Sus scrofa ARL2BP ADP-ribosylation factor-like protein 2-binding protein

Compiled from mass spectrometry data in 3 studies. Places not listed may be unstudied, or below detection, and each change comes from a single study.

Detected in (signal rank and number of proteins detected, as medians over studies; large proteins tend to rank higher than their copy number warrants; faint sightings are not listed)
* pancreatic ductal organoids	no. 4100 of 8300 (1 study)
* endometrium	no. 3200 of 5100 (1 study)
* liver	no. 3800 of 5600 (1 study)